# SEC16A, Protein transport protein sec16, Chlorocebus sabaeus

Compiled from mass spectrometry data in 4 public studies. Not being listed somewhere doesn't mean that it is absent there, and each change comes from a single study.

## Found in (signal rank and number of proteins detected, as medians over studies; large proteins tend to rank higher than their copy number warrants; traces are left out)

  Vero E6 cells (Chlorocebus sabaeus with Severe acute respiratory syndrome coronavirus 2) [#1400 of 4400 (3 studies, 1300 to 2000)]
  Vero E6 cells [#1800 of 5100 (2 studies, 1400 to 2300)]
  COS-7 cells [#2400 of 7900 (1 study)]